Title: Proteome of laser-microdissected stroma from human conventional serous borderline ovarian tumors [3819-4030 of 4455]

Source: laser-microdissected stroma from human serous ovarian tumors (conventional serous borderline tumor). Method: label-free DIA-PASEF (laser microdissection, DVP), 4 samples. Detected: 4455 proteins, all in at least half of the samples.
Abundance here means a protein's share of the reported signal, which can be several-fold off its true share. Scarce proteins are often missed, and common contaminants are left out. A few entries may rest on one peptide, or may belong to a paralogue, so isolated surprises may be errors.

Rank	Symbol	Accession	Description	Share (ppm)	Seen in
3819	UFSP2	Q9NUQ7	Ufm1-specific protease 2	11	4/4
3820	SEMA3C	Q99985	Semaphorin-3C	11	4/4
3821	FAM98A	Q8NCA5	Protein FAM98A	11	4/4
3822	HMOX2	P30519	Heme oxygenase 2	11	4/4
3823	RABGAP1L	Q5R372	Rab GTPase-activating protein 1-like	11	4/4
3824	MSRA	Q9UJ68	Mitochondrial peptide methionine sulfoxide reductase	11	4/4
3825	CD81	P60033	CD81 antigen	11	4/4
3826	PANK4	Q9NVE7	4'-phosphopantetheine phosphatase	11	4/4
3827	CUL7	Q14999	Cullin-7	11	4/4
3828	CADM4	Q8NFZ8	Cell adhesion molecule 4	11	4/4
3829	RNF20	Q5VTR2	E3 ubiquitin-protein ligase BRE1A	11	4/4
3830	JAK1	P23458	Tyrosine-protein kinase JAK1	11	4/4
3831	MED1	Q15648	Mediator of RNA polymerase II transcription subunit 1	11	4/4
3832	PPP2CA	P67775	Serine/threonine-protein phosphatase 2A catalytic subunit alpha isoform	11	3/4
3833	THUMPD3	Q9BV44	tRNA (guanine(6)-N(2))-methyltransferase THUMP3	11	4/4
3834	PPP2R5A	Q15172	Serine/threonine-protein phosphatase 2A 56 kDa regulatory subunit alpha isoform	11	4/4
3835	BCKDHA	P12694	2-oxoisovalerate dehydrogenase subunit alpha, mitochondrial	11	4/4
3836	EIF2D	P41214	Eukaryotic translation initiation factor 2D	11	3/4
3837	HEATR3	Q7Z4Q2	HEAT repeat-containing protein 3	11	4/4
3838	BOLA2	Q9H3K6	BolA-like protein 2	11	3/4
3839	SYK	P43405	Tyrosine-protein kinase SYK	11	4/4
3840	BPHL	Q86WA6	Serine hydrolase BPHL	10	3/4
3841	TNPO2	O14787	Transportin-2	10	4/4
3842	CIAO3	Q9H6Q4	Cytosolic iron-sulfur assembly component 3	10	4/4
3843	RABGAP1	Q9Y3P9	Rab GTPase-activating protein 1	10	4/4
3844	ABI3BP	Q7Z7G0	Target of Nesh-SH3	10	2/4
3845	DHX57	Q6P158	Putative ATP-dependent RNA helicase DHX57	10	4/4
3846	CNOT9	Q92600	CCR4-NOT transcription complex subunit 9	10	4/4
3847	TBC1D22A	Q8WUA7	TBC1 domain family member 22A	10	4/4
3848	DNAH9	Q9NYC9	Dynein axonemal heavy chain 9	10	2/4
3849	DOCK2	Q92608	Dedicator of cytokinesis protein 2	10	4/4
3850	MYO5A	Q9Y4I1	Unconventional myosin-Va	10	4/4
3851	RASA4B/RASA4	C9J798	Ras GTPase-activating protein 4B	10	4/4
3852	POP1	Q99575	Ribonucleases P/MRP protein subunit POP1	10	4/4
3853	NDUFB1	O75438	NADH dehydrogenase [ubiquinone] 1 beta subcomplex subunit 1	10	3/4
3854	CTDSP1	Q9GZU7	Carboxy-terminal domain RNA polymerase II polypeptide A small phosphatase 1	10	4/4
3855	TSPAN9	O75954	Tetraspanin-9	10	4/4
3856	IGHV3-64D	A0A0J9YX35	Immunoglobulin heavy variable 3-64D	10	3/4
3857	ZPR1	O75312	Zinc finger protein ZPR1	10	4/4
3858	GGCT	O75223	Gamma-glutamylcyclotransferase	10	4/4
3859	PPP5C	P53041	Serine/threonine-protein phosphatase 5	10	4/4
3860	CERT1	Q9Y5P4	Ceramide transfer protein	10	4/4
3861	WDR44	Q5JSH3	WD repeat-containing protein 44	10	4/4
3862	BPGM	P07738	Bisphosphoglycerate mutase	10	3/4
3863	DCK	P27707	Deoxycytidine kinase	10	4/4
3864	IGLV2-14	P01704	Immunoglobulin lambda variable 2-14	10	2/4
3865	TRIM26	Q12899	Tripartite motif-containing protein 26	10	3/4
3866	THOC5	Q13769	THO complex subunit 5	10	4/4
3867	TAB1	Q15750	TGF-beta-activated kinase 1 and MAP3K7-binding protein 1	10	4/4
3868	PRKD1	Q15139	Serine/threonine-protein kinase D1	10	4/4
3869	RIDA	P52758	2-iminobutanoate/2-iminopropanoate deaminase	10	4/4
3870	CLPTM1L	Q96KA5	Lipid scramblase CLPTM1L	10	4/4
3871	BCKDK	O14874	Branched-chain alpha-ketoacid dehydrogenase kinase	10	4/4
3872	MMAB	Q96EY8	Corrinoid adenosyltransferase MMAB	10	3/4
3873	RASAL3	Q86YV0	RAS protein activator like-3	10	4/4
3874	SMYD5	Q6GMV2	Protein-lysine N-trimethyltransferase SMYD5	10	4/4
3875	FOXP1	Q9H334	Forkhead box protein P1	10	3/4
3876	SLC30A9	Q6PML9	Proton-coupled zinc antiporter SLC30A9, mitochondrial	10	4/4
3877	NBEA	Q8NFP9	Neurobeachin	10	2/4
3878	ARHGAP4	P98171	Rho GTPase-activating protein 4	10	4/4
3879	EIF5A2	Q9GZV4	Eukaryotic translation initiation factor 5A-2	10	3/4
3880	SLC27A4	Q6P1M0	Long-chain fatty acid transport protein 4	10	4/4
3881	GTF2F1	P35269	General transcription factor IIF subunit 1	10	4/4
3882	UACA	Q9BZF9	Uveal autoantigen with coiled-coil domains and ankyrin repeats	10	4/4
3883	MROH1	Q8NDA8	Maestro heat-like repeat-containing protein family member 1	10	4/4
3884	AP3M1	Q9Y2T2	AP-3 complex subunit mu-1	10	4/4
3885	COQ8A	Q8NI60	Atypical kinase COQ8A, mitochondrial	10	4/4
3886	ACP3	P15309	Prostatic acid phosphatase	10	2/4
3887	PPP4R1	Q8TF05	Serine/threonine-protein phosphatase 4 regulatory subunit 1	10	4/4
3888	RAB3IL1	Q8TBN0	Guanine nucleotide exchange factor for Rab-3A	9.9	2/4
3889	EIF2AK4	Q9P2K8	eIF-2-alpha kinase GCN2	9.9	4/4
3890	SULF2	Q8IWU5	Extracellular sulfatase Sulf-2	9.9	4/4
3891	TBXAS1	P24557	Thromboxane-A synthase	9.9	4/4
3892	BCAS3	Q9H6U6	BCAS3 microtubule associated cell migration factor	9.8	4/4
3893	MRPL4	Q9BYD3	Large ribosomal subunit protein uL4m	9.8	4/4
3894	DOK2	O60496	Docking protein 2	9.8	4/4
3895	POLR2C	P19387	DNA-directed RNA polymerase II subunit RPB3	9.8	4/4
3896	SUPT4H1	P63272	Transcription elongation factor SPT4	9.8	3/4
3897	CIAO2A	Q9H5X1	Cytosolic iron-sulfur assembly component 2A	9.8	4/4
3898	PARD6B	Q9BYG5	Partitioning defective 6 homolog beta	9.8	4/4
3899	IMP3	Q9NV31	U3 small nucleolar ribonucleoprotein protein IMP3	9.8	3/4
3900	ALG9	Q9H6U8	Alpha-1,2-mannosyltransferase ALG9	9.7	3/4
3901	ARFGEF1	Q9Y6D6	Brefeldin A-inhibited guanine nucleotide-exchange protein 1	9.7	4/4
3902	TBL1X	O60907	F-box-like/WD repeat-containing protein TBL1X	9.7	3/4
3903	PAWR	Q96IZ0	PRKC apoptosis WT1 regulator protein	9.7	4/4
3904	PCDH10	Q9P2E7	Protocadherin-10	9.7	3/4
3905	CHGA	P10645	Chromogranin-A	9.7	2/4
3906	ARIH1	Q9Y4X5	E3 ubiquitin-protein ligase ARIH1	9.7	4/4
3907	INTS8	Q75QN2	Integrator complex subunit 8	9.7	4/4
3908	SEMA7A	O75326	Semaphorin-7A	9.7	3/4
3909	PHF23	Q9BUL5	PHD finger protein 23	9.7	3/4
3910	NACC1	Q96RE7	Nucleus accumbens-associated protein 1	9.6	4/4
3911	SPECC1L	Q69YQ0	Cytospin-A	9.6	4/4
3912	CNOT10	Q9H9A5	CCR4-NOT transcription complex subunit 10	9.6	4/4
3913	RNASE3	P12724	Eosinophil cationic protein	9.6	2/4
3914	MPDU1	O75352	Mannose-P-dolichol utilization defect 1 protein	9.6	4/4
3915	MRPS33	Q9Y291	Small ribosomal subunit protein mS33	9.6	4/4
3916	DNAJB6	O75190	DnaJ homolog subfamily B member 6	9.6	3/4
3917	MEF2D	Q14814	Myocyte-specific enhancer factor 2D	9.5	4/4
3918	XPO5	Q9HAV4	Exportin-5	9.5	4/4
3919	RRAGC	Q9HB90	Ras-related GTP-binding protein C	9.5	3/4
3920	ATG3	Q9NT62	Ubiquitin-like-conjugating enzyme ATG3	9.5	4/4
3921	SDR39U1	Q9NRG7	Epimerase family protein SDR39U1	9.5	4/4
3922	DENND10	Q8TCE6	DENN domain-containing protein 10	9.4	4/4
3923	HEXIM1	O94992	Protein HEXIM1	9.4	3/4
3924	NCOA4	Q13772	Nuclear receptor coactivator 4	9.4	2/4
3925	STARD10	Q9Y365	START domain-containing protein 10	9.4	4/4
3926	RPS6KA4	O75676	Ribosomal protein S6 kinase alpha-4	9.4	4/4
3927	RNMT	O43148	mRNA cap guanine-N(7) methyltransferase	9.4	4/4
3928	ATXN3	P54252	Ataxin-3	9.4	4/4
3929	NFATC4	Q14934	Nuclear factor of activated T-cells, cytoplasmic 4	9.3	3/4
3930	MAN1A2	O60476	Mannosyl-oligosaccharide 1,2-alpha-mannosidase IB	9.3	3/4
3931	RBCK1	Q9BYM8	RanBP-type and C3HC4-type zinc finger-containing protein 1	9.3	3/4
3932	DSG2	Q14126	Desmoglein-2	9.3	3/4
3933	CDH6	P55285	Cadherin-6	9.3	4/4
3934	ERC1	Q8IUD2	ELKS/Rab6-interacting/CAST family member 1	9.3	4/4
3935	KDM3B	Q7LBC6	Lysine-specific demethylase 3B	9.3	4/4
3936	MPP1	Q00013	55 kDa erythrocyte membrane protein	9.3	4/4
3937	LRRC15	Q8TF66	Leucine-rich repeat-containing protein 15	9.3	3/4
3938	CSF1R	P07333	Macrophage colony-stimulating factor 1 receptor	9.2	4/4
3939	AARS2	Q5JTZ9	Alanine--tRNA ligase, mitochondrial	9.2	4/4
3940	DDX18	Q9NVP1	ATP-dependent RNA helicase DDX18	9.2	4/4
3941	PYCR3	Q53H96	Pyrroline-5-carboxylate reductase 3	9.2	4/4
3942	GABPA	Q06546	GA-binding protein alpha chain	9.2	4/4
3943	MEAK7	Q6P9B6	MTOR-associated protein MEAK7	9.2	4/4
3944	COMMD3	Q9UBI1	COMM domain-containing protein 3	9.1	4/4
3945	STEAP3	Q658P3	Metalloreductase STEAP3	9.1	4/4
3946	DCHS1	Q96JQ0	Protocadherin-16	9.1	3/4
3947	AGA	P20933	N(4)-(beta-N-acetylglucosaminyl)-L-asparaginase	9.1	2/4
3948	GALNT5	Q7Z7M9	Polypeptide N-acetylgalactosaminyltransferase 5	9.1	3/4
3949	COMMD9	Q9P000	COMM domain-containing protein 9	9.1	4/4
3950	MRPL34	Q9BQ48	Large ribosomal subunit protein bL34m	9.1	4/4
3951	STAM2	O75886	Signal transducing adapter molecule 2	9.1	3/4
3952	HEPH	Q9BQS7	Hephaestin	9	4/4
3953	PLEK	P08567	Pleckstrin	9	4/4
3954	ADAM17	P78536	Disintegrin and metalloproteinase domain-containing protein 17	9	4/4
3955	VPS33B	Q9H267	Vacuolar protein sorting-associated protein 33B	9	4/4
3956	WDR11	Q9BZH6	WD repeat-containing protein 11	9	4/4
3957	CLPX	O76031	ATP-dependent clpX-like chaperone, mitochondrial	9	4/4
3958	COMMD4	Q9H0A8	COMM domain-containing protein 4	9	4/4
3959	NUDT19	A8MXV4	Acyl-coenzyme A diphosphatase NUDT19	9	4/4
3960	KCMF1	Q9P0J7	E3 ubiquitin-protein ligase KCMF1	9	4/4
3961	FNBP1	Q96RU3	Formin-binding protein 1	8.9	4/4
3962	RPL22L1	Q6P5R6	Ribosomal protein eL22-like	8.9	4/4
3963	PDCL3	Q9H2J4	Phosducin-like protein 3	8.9	4/4
3964	CHMP4A	Q9BY43	Charged multivesicular body protein 4a	8.9	4/4
3965	PHF2	O75151	Lysine-specific demethylase PHF2	8.9	4/4
3966	GTF3C3	Q9Y5Q9	General transcription factor 3C polypeptide 3	8.9	4/4
3967	GALNT7	Q86SF2	N-acetylgalactosaminyltransferase 7	8.9	4/4
3968	PROC	P04070	Vitamin K-dependent protein C	8.9	4/4
3969	SHANK3	Q9BYB0	SH3 and multiple ankyrin repeat domains protein 3	8.9	3/4
3970	RNASEL	Q05823	2-5A-dependent ribonuclease	8.9	4/4
3971	FOXL2	P58012	Forkhead box protein L2	8.9	4/4
3972	HGH1	Q9BTY7	Protein HGH1 homolog	8.9	3/4
3973	GLT8D1	Q68CQ7	Glycosyltransferase 8 domain-containing protein 1	8.8	4/4
3974	GPAT4	Q86UL3	Glycerol-3-phosphate acyltransferase 4	8.8	3/4
3975	FADD	Q13158	FAS-associated death domain protein	8.8	4/4
3976	TAOK1	Q7L7X3	Serine/threonine-protein kinase TAO1	8.8	4/4
3977	IGKV6D-21/IGKV6D-41	A0A0A0MT36	Immunoglobulin kappa variable 6D-21	8.8	3/4
3978	MCM4	P33991	DNA replication licensing factor MCM4	8.8	4/4
3979	COPS8	Q99627	COP9 signalosome complex subunit 8	8.8	4/4
3980	GSK3A	P49840	Glycogen synthase kinase-3 alpha	8.7	4/4
3981	PARP10	Q53GL7	Protein mono-ADP-ribosyltransferase PARP10	8.7	4/4
3982	ARHGEF11	O15085	Rho guanine nucleotide exchange factor 11	8.7	4/4
3983	TRAFD1	O14545	TRAF-type zinc finger domain-containing protein 1	8.7	4/4
3984	GALNS	P34059	N-acetylgalactosamine-6-sulfatase	8.7	2/4
3985	BTN3A3	O00478	Butyrophilin subfamily 3 member A3	8.7	2/4
3986	C1orf198	Q9H425	Uncharacterized protein C1orf198	8.7	2/4
3987	MTA1	Q13330	Metastasis-associated protein MTA1	8.7	3/4
3988	ACSL3	O95573	Fatty acid CoA ligase Acsl3	8.6	4/4
3989	CLASP1	Q7Z460	CLIP-associating protein 1	8.6	4/4
3990	MRPL13	Q9BYD1	Large ribosomal subunit protein uL13m	8.6	3/4
3991	USP11	P51784	Ubiquitin carboxyl-terminal hydrolase 11	8.6	4/4
3992	NPEPL1	Q8NDH3	Probable aminopeptidase NPEPL1	8.6	3/4
3993	SUSD2	Q9UGT4	Sushi domain-containing protein 2	8.6	2/4
3994	RPIA	P49247	Ribose-5-phosphate isomerase	8.5	4/4
3995	AKR1C3	P42330	Aldo-keto reductase family 1 member C3	8.5	4/4
3996	THOC3	Q96J01	THO complex subunit 3	8.5	4/4
3997	MVD	P53602	Diphosphomevalonate decarboxylase	8.5	3/4
3998	CRLF3	Q8IUI8	Cytokine receptor-like factor 3	8.5	3/4
3999	BCL2L13	Q9BXK5	Bcl-2-like protein 13	8.5	4/4
4000	LAD1	O00515	Ladinin-1	8.5	3/4
4001	CYGB	Q8WWM9	Cytoglobin	8.5	4/4
4002	FOLR2	P14207	Folate receptor beta	8.5	3/4
4003	ANKRD6	Q9Y2G4	Ankyrin repeat domain-containing protein 6	8.5	4/4
4004	GPN1	Q9HCN4	GPN-loop GTPase 1	8.5	4/4
4005	KLC2	Q9H0B6	Kinesin light chain 2	8.5	3/4
4006	NOL6	Q9H6R4	Nucleolar protein 6	8.4	4/4
4007	RTCA	O00442	RNA 3'-terminal phosphate cyclase	8.4	4/4
4008	TIMP2	P16035	Metalloproteinase inhibitor 2	8.4	3/4
4009	RIGI	O95786	Antiviral innate immune response receptor RIG-I	8.4	2/4
4010	RBM27	Q9P2N5	RNA-binding protein 27	8.4	4/4
4011	QPCT	Q16769	Glutaminyl-peptide cyclotransferase	8.4	3/4
4012	MMP8	P22894	Neutrophil collagenase	8.4	3/4
4013	KLK6	Q92876	Kallikrein-6	8.4	3/4
4014	TP53I11	O14683	Tumor protein p53-inducible protein 11	8.3	3/4
4015	IGLV6-57	P01721	Immunoglobulin lambda variable 6-57	8.3	3/4
4016	PTGS1	P23219	Prostaglandin G/H synthase 1	8.3	3/4
4017	AP3M2	P53677	AP-3 complex subunit mu-2	8.3	3/4
4018	ACSF2	Q96CM8	Medium-chain acyl-CoA ligase ACSF2, mitochondrial	8.2	4/4
4019	KDELR1	P24390	ER lumen protein-retaining receptor 1	8.2	4/4
4020	PPP4R2	Q9NY27	Serine/threonine-protein phosphatase 4 regulatory subunit 2	8.2	3/4
4021	TSFM	P43897	Elongation factor Ts, mitochondrial	8.2	3/4
4022	PNMA8B	Q9ULN7	Paraneoplastic antigen-like protein 8B	8.2	3/4
4023	KRTCAP2	Q8N6L1	Dolichyl-diphosphooligosaccharide--protein glycosyltransferase subunit KCP2	8.2	4/4
4024	TATDN1	Q6P1N9	Deoxyribonuclease TATDN1	8.2	3/4
4025	INTS3	Q68E01	Integrator complex subunit 3	8.2	4/4
4026	TRMT1	Q9NXH9	tRNA (guanine(26)-N(2))-dimethyltransferase	8.2	4/4
4027	BRCC3	P46736	Lys-63-specific deubiquitinase BRCC36	8.1	3/4
4028	CD248	Q9HCU0	Endosialin	8.1	3/4
4029	TIMM29	Q9BSF4	Mitochondrial import inner membrane translocase subunit Tim29	8.1	2/4
4030	PYCR2	Q96C36	Pyrroline-5-carboxylate reductase 2	8.1	4/4